2,3-Bisphosphoglyceric acid

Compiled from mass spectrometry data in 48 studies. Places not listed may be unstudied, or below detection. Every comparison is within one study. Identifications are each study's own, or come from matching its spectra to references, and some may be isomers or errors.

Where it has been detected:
- infected red blood cells (Plasmodium falciparum with Homo sapiens) [8 studies]
- K562 cells (Homo sapiens) [5 studies]
- blood plasma (Homo sapiens) [4 studies]
- liver (Mus musculus) [4 studies]
- HEK293 cells (Homo sapiens) [2 studies]
- kidney (Mus musculus) [2 studies]
- brown adipose tissue (Mus musculus) [2 studies]
- liver (Rattus norvegicus) [2 studies]
- cultured cells (Saccharomyces cerevisiae) [2 studies]
- pancreas (Homo sapiens) [1 study]
- HepG2 cells (Homo sapiens) [1 study]
- cerebrospinal fluid (Homo sapiens) [1 study]
- glioblastoma cells (Homo sapiens) [1 study]
- MIA PaCa-2 cells (Homo sapiens) [1 study]
- IMR-90 cells (Homo sapiens) [1 study]
- right ventricle (Homo sapiens) [1 study]
- quadriceps muscle (Mus musculus) [1 study]
- lung (Mus musculus) [1 study]
- stress erythroid progenitors (Mus musculus) [1 study]
- hematopoietic stem and progenitor cells (Mus musculus) [1 study]
- blood plasma (Mus musculus) [1 study]
- cerebral cortex (Mus musculus) [1 study]
- bone marrow-derived macrophages (Mus musculus) [1 study]
- MEL cells (Mus musculus) [1 study]
- spleen B cells (Mus musculus) [1 study]
- brain (Mus musculus) [1 study]
- gastrocnemius muscle (Mus musculus) [1 study]
- extensor digitorum longus muscle (Mus musculus) [1 study]
- soleus muscle (Mus musculus) [1 study]
- blood serum (Mus musculus) [1 study]
- 3T3-L1 cells (Mus musculus) [1 study]
- blood plasma (Rattus norvegicus) [1 study]

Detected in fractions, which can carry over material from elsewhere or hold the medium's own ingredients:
- cardiac fibroblasts, culture medium (Homo sapiens) [1 study]

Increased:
- ATP vs LPS priming alone, in bone marrow-derived macrophages from wild-type mice: 19x (n=4)
- 100 nM vs 2000 nM folic acid for 6 days, both with vehicle, in human K562 cells: 1.5x (n=4)
- 100 nM folic acid vs 2000 nM folic acid, both with vehicle, in mouse erythroleukemia (MEL) cells: 1.6x (n=3)

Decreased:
- chronic unpredictable mild stress vs unstressed control, both given saline, in plasma of adult male Sprague-Dawley rats: 1.6x (n=8)
- FoxO1 transgenic vs wild type, in gastrocnemius muscle of 11-week-old male C57BL/6J mice: 1.6x (n=4)
- 20 mM N-methyl-arginine vs PBS vehicle, in sgTomato control cells, in human HEK293 cells grown in DMEM with 10% dialyzed FBS: 2.2x (n=3)
- SHIN1 (1.25 uM, 48 h) vs vehicle, both in 2000 nM folic acid, in human K562 cells: 1.9x (n=3)
- GF109203X (5 µM, 6 days) vs vehicle, both in 100 nM folic acid, in human K562 cells: 1.5x (n=4)
- inosine vs vehicle, both in 100 nM folic acid, in mouse erythroleukemia (MEL) cells: 1.8x (n=3)